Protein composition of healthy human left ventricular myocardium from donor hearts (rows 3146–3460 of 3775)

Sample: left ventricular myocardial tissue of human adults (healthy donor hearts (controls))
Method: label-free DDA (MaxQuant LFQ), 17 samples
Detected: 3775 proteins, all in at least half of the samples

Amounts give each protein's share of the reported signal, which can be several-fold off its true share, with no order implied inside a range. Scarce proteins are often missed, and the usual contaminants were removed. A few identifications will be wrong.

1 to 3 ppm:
ABCB11 [O95342]; ABHD5 [Q8WTS1]; ABLIM2 [Q6H8Q1]; ABRAXAS2 [Q15018]; ACAD11 [Q709F0]; ACAT2 [Q9BWD1]; ACOT8 [O14734]; ACP2 [P11117]; ACYP1 [P07311]; ADCK1 [Q86TW2]; ADCK5 [Q3MIX3]; ALDH16A1 [Q8IZ83]; ALDH18A1 [P54886]; ALKBH7 [Q9BT30]; APIP [Q96GX9]; APOM [O95445]; ARFGAP2 [Q8N6H7]; ARHGAP18 [Q8N392]; ARHGEF17 [Q96PE2]; ARL15 [Q9NXU5]; ARMCX3 [Q9UH62]; ATP11A [P98196]; ATP6V1F [Q16864]; BCL2L2 [Q92843].
BOLA1 [Q9Y3E2]; BUB3 [O43684]; BZW1 [Q7L1Q6]; C11orf68 [Q9H3H3]; C1S [P09871]; C2 [P06681]; C4BPA [P04003]; CA3 [P07451]; CAB39L [Q9H9S4]; CADPS [Q9ULU8]; CAMK2G [Q13555]; CAPG [P40121]; CCDC22 [O60826]; CCDC88A [Q3V6T2]; CCSER2 [Q9H7U1]; CD163 [Q86VB7]; CEFIP [Q711Q0]; CERS6 [Q6ZMG9]; CFHR1 [Q03591]; CHMP2B [Q9UQN3]; CHMP6 [Q96FZ7]; CHMP7 [Q8WUX9]; CLIC6 [Q96NY7]; CLN6 [H3BTY4].
CLTA [P09496]; COG3 [Q96JB2]; COL8A1 [P27658]; COMMD4 [Q9H0A8]; COX19 [Q49B96]; CPTP [Q5TA50]; CSPG4 [Q6UVK1]; CSRP2 [Q16527]; CTPS1 [P17812]; CTSC [P53634]; DCAF6 [Q58WW2]; DCUN1D2 [Q6PH85]; DERA [Q9Y315]; DHCR7 [Q9UBM7]; DHX29 [Q7Z478]; DLG1 [Q12959]; DNAJB1 [P25685]; DNAJC8 [O75937]; DR1 [Q01658]; DTD1 [Q8TEA8]; DTX3L [Q8TDB6]; EFCAB5 [A4FU69]; EHBP1L1 [Q8N3D4]; ENSA [O43768].
EOGT [Q5NDL2]; EPB41 [P11171]; EPB41L3 [A0A0A0MSA4]; FAM177A1 [Q8N128]; FARP1 [Q9Y4F1]; FASTKD2 [Q9NYY8]; FBXO21 [O94952]; FGF1 [P05230]; FILIP1L [Q4L180]; FITM1 [A5D6W6]; FLT1 [P17948]; FYTTD1 [Q96QD9]; GABARAPL2 [P60520]; GGA3 [Q9NZ52]; GGH [Q92820]; GIMAP4 [Q9NUV9]; GIMAP5 [Q96F15]; GIT1 [Q9Y2X7]; GLMN [Q92990]; GLUL [P15104]; GLYR1 [Q49A26]; GNAI1 [P63096]; GNPAT [O15228]; GON7 [Q9BXV9].
GTPBP1 [O00178]; GTPBP10 [A4D1E9]; GUCY1A1 [Q02108]; Uncharacterized protein (H0YL77); H1-3 [P16402]; HACD2 [Q6Y1H2]; HDAC1 [Q13547]; HLA-B [P01889]; HLA-DPB1 [P04440]; HOOK2 [Q96ED9]; HS1BP3 [Q53T59]; HSCB [Q8IWL3]; HTATSF1 [O43719]; IGBP1 [P78318]; IGKV2-24/IGKV2D-24 [A0A0C4DH68]; IGKV4-1 [P06312]; INPPL1 [O15357]; INSR [P06213]; ITCH [Q96J02]; ITGB4 [P16144]; ITGB5 [P18084]; ITIH3 [Q06033]; ITSN1 [Q15811]; JAGN1 [Q8N5M9].
JMJD7 [P0C870]; KANK3 [Q6NY19]; KIDINS220 [Q9ULH0]; KIF13A [Q9H1H9]; KLC4 [Q9NSK0]; LAMTOR2 [Q9Y2Q5]; LETMD1 [Q6P1Q0]; LSM1 [O15116]; LSM12 [Q3MHD2]; LSM7 [Q9UK45]; LTBP4 [Q8N2S1]; LUC7L3 [O95232]; MAP2 [P11137]; METTL26 [Q96S19]; MFSD10 [D6RE79]; MGP [P08493]; MMGT1 [Q8N4V1]; MOCS1 [Q9NZB8]; MPDU1 [O75352]; MPRIP [Q6WCQ1]; MRPL20 [Q9BYC9]; MRPL33 [O75394]; MRPL34 [Q9BQ48]; MRPL51 [Q4U2R6].
MRPL53 [Q96EL3]; MRPL54 [Q6P161]; MRPS12 [O15235]; MTPAP [Q9NVV4]; MUSTN1 [Q8IVN3]; MX1 [P20591]; MYDGF [Q969H8]; MYH15 [Q9Y2K3]; MYO1D [O94832]; MYO1G [B0I1T2]; MYO9B [Q13459]; MYOC [Q99972]; N4BP1 [O75113]; NCBP2AS2 [Q69YL0]; NEFL [P07196]; NEU3 [Q9UQ49]; NQO1 [P15559]; NRDC [O43847]; NUDCD2 [Q8WVJ2]; NUDCD3 [Q8IVD9]; NUDT16L1 [Q9BRJ7]; NUDT5 [Q9UKK9]; NUP133 [Q8WUM0]; NUP62 [P37198].
NUP85 [Q9BW27]; NUP98 [P52948]; ODR4 [Q5SWX8]; OSGEP [Q9NPF4]; PCDH1 [Q08174]; PCOLCE2 [Q9UKZ9]; PDCD4 [Q53EL6]; PDE4DIP [Q5VU43]; PELO [Q9BRX2]; PHKG2 [P15735]; PHYH [O14832]; PI16 [Q6UXB8]; PIGT [Q969N2]; PIK3C2A [O00443]; PIK3R1 [P27986]; PISD [Q9UG56]; PKIA [P61925]; PKN2 [Q16513]; PLA2G15 [Q8NCC3]; PLEKHA7 [Q6IQ23]; PLEKHG4B [Q96PX9]; PLIN1 [O60240]; PLOD3 [O60568]; PLPP3 [O14495].
PLPP7 [Q8NBV4]; PMM2 [O15305]; PNPLA4 [P41247]; POFUT2 [Q9Y2G5]; POLR2H [P52434]; PPID [Q08752]; PPIH [O43447]; PPM1B [O75688]; PPP1CC [P36873]; PPP1R14C [Q8TAE6]; PPP1R3G [B7ZBB8]; PPP6C [O00743]; PPTC7 [Q8NI37]; PRKAA1 [Q13131]; PRKCD [Q05655]; PRPSAP1 [Q14558]; PRTFDC1 [Q9NRG1]; PRXL2B [A0A2P0CTH9]; PSMB10 [P40306]; PVR [P15151]; PYGL [P06737]; QNG1 [Q5T6V5]; QSOX1 [O00391]; QTRT1 [Q9BXR0].
RAB11A [P62491]; RAB13 [P51153]; RAB35 [Q15286]; RAB6B [Q9NRW1]; RBBP6 [Q7Z6E9]; RBL2 [Q08999]; RBM39 [Q14498]; RBM4/RBM4B [Q9BWF3]; RBM8A [Q9Y5S9]; RBMS1 [P29558]; RBMXL1 [Q96E39]; RCC1 [P18754]; RCN2 [Q14257]; RCSD1 [Q6JBY9]; REEP6 [Q96HR9]; RELCH [Q9P260]; RETN [Q9HD89]; RETSAT [Q6NUM9]; RFC2 [P35250]; RHOQ [P17081]; RMDN2 [Q96LZ7]; RNF14 [Q9UBS8]; RP2 [O75695]; RUSF1 [Q96GQ5].
SCOC [Q9UIL1]; SCRN1 [Q12765]; SDHAF4 [Q5VUM1]; SEC23IP [Q9Y6Y8]; SEH1L [Q96EE3]; SEL1L [Q9UBV2]; SENP8 [Q96LD8]; SETD3 [Q86TU7]; SETD9 [Q8NE22]; SH3BGRL2 [Q9UJC5]; SH3RF2 [Q8TEC5]; SLC12A7 [Q9Y666]; SLC25A40 [Q8TBP6]; SLC2A1 [P11166]; SLC39A7 [Q92504]; SLC3A2 [P08195]; SLC9A1 [P19634]; SMAP [O00193]; SMARCC2 [Q8TAQ2]; SNAPIN [O95295]; SNCA [P37840]; SNX17 [Q15036]; SP100 [P23497]; SPAG7 [O75391].
SPTA1 [P02549]; SRPX [P78539]; SRRT [Q9BXP5]; STX18 [Q9P2W9]; STX8 [Q9UNK0]; SUMF2 [Q8NBJ7]; SUPT16H [Q9Y5B9]; SUSD2 [Q9UGT4]; TAP1 [Q03518]; TAPBP [O15533]; TBC1D1 [Q86TI0]; TBC1D24 [Q9ULP9]; TBCC [Q15814]; TDRD3 [Q9H7E2]; THRAP3 [Q9Y2W1]; THTPA [Q9BU02]; TIMM22 [Q9Y584]; TM9SF2 [Q99805]; TMCO1 [Q9UM00]; TMEM182 [Q6ZP80]; TMEM47 [Q9BQJ4]; TMOD2 [Q9NZR1]; TMT1B [Q6UX53]; TOP1 [P11387].
TP53RK [Q96S44]; TPCN1 [Q9ULQ1]; TRAPPC4 [Q9Y296]; TRIM32 [Q13049]; TRIM5 [Q9C035]; TRPT1 [Q86TN4]; TSTD1 [Q8NFU3]; UAP1L1 [Q3KQV9]; UBFD1 [O14562]; UBL4A [P11441]; USP10 [Q14694]; USP25 [Q9UHP3]; USP34 [Q70CQ2]; USP39 [Q53GS9]; VAMP5 [O95183]; VKORC1L1 [A0A3B3ISV4]; VPS37A [Q8NEZ2]; VPS37C [A5D8V6]; VPS52 [Q8N1B4]; WASF2 [Q9Y6W5]; WASH3P/WASH2P/WASHC1 [C4AMC7]; WASHC2A [Q641Q2]; WDR19 [Q8NEZ3]; WDR44 [Q5JSH3].
WDR45B [Q5MNZ6]; WDR77 [Q9BQA1]; WWC3 [Q9ULE0].